## Canis lupus LOC476315 (2-phospho-D-glycerate hydro-lyase)

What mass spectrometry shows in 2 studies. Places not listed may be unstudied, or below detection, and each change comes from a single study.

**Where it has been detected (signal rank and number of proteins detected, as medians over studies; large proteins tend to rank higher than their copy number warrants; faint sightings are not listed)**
  SI-6 cells (Canis lupus familiaris with Influenza A virus): no. 36 of 1300 (1 study)
  MDCK cells (Canis lupus familiaris with Influenza A virus): no. 40 of 1300 (1 study)
  cerebrospinal fluid: no. 640 of 1000 (1 study)

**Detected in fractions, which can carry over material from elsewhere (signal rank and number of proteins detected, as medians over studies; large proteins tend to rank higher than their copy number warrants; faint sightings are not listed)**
  cerebrospinal fluid, extracellular vesicles: no. 120 of 1300 (1 study)
  cerebrospinal fluid, depleted of abundant proteins: no. 290 of 1100 (1 study)
  cerebrospinal fluid, SEC fraction 4: no. 330 of 1100 (1 study)

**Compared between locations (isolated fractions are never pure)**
  SEC fraction 3 (EV-enriched) vs intact CSF, in pooled cerebrospinal fluid from dogs: 52-fold higher (n=3)
  SEC fraction 3 vs SEC fraction 4, in pooled cerebrospinal fluid from dogs: 4.8-fold higher (n=3)
  SEC fraction 3 vs SEC fraction 5, in pooled cerebrospinal fluid from dogs: 100-fold higher (n=3)